## Homo sapiens KCNK2, Potassium channel subfamily K member 2

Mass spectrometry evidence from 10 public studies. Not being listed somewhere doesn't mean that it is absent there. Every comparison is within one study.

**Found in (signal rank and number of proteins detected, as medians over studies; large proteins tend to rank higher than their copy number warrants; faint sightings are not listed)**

NT2-D1 cells  rank 470 of 4800 (1 study)
osteoblasts  rank 4600 of 7100 (1 study)
TIG-3 cells  rank 4500 of 6700 (1 study)
IMR-90 cells  rank 4900 of 7500 (1 study)
bone marrow mesenchymal stem cells  rank 4900 of 7100 (1 study)

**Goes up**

Inflachromene (5 days) vs untreated — proliferative early-passage human IMR90 lung fibroblasts — 1.7-fold (n=3)

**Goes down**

replicative senescent vs proliferative — NP-40-insoluble fraction of human IMR90 lung fibroblasts — quantified only in Proliferative (n=4)
replicative senescent vs proliferative, both ATP-supplemented — NP-40-insoluble fraction of human IMR90 lung fibroblasts — quantified only in Proliferative ATP (n=4)
replicative senescence vs proliferative, both treated with 8 uM Bortezomib for 4 h — human IMR90 lung fibroblasts — 1.5-fold (n=4)
iPSC 201B7 vs parental dermal fibroblasts — human induced pluripotent stem cells 201B7 vs human dermal fibroblasts HDF1388 in culture — quantified only in Fibroblasts (n=3)
β-boswellic acid (50 µM, 48 h) vs untreated — human PC-3 prostate cancer cells — 2.1-fold (n=3)

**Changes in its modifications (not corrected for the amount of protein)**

S348 phosphorylation (O95069): long-term estrogen-deprived (LTED) vs parental, both serum-starved and unstimulated — human MCF7 breast cancer cells — 140-fold lower (n=3)
S348 phosphorylation (O95069): kinase-dead DYRK1A(K188R)-SFB vs wild-type DYRK1A-SFB overexpression — human RPE-1 retinal pigment epithelial cells — 1.4-fold lower (n=4)
S366 phosphorylation (O95069): long-term estrogen-deprived (LTED) vs parental, both serum-starved and unstimulated — human MCF7 breast cancer cells — 13-fold lower (n=3)
S366 phosphorylation (O95069): DYRK1B-SFB overexpression (doxycycline, 36 h) vs DYRK1B control line — human RPE1 epithelial cells — 1.5-fold lower (n=2)
S366 phosphorylation (O95069): 2 µM rosiglitazone vs solvent control — differentiated human SGBS adipocytes at day 12 — 5.7-fold lower (n=4)
S385 phosphorylation (O95069): 2 µM rosiglitazone vs solvent control — differentiated human SGBS adipocytes at day 12 — quantified only in solvent (n=4)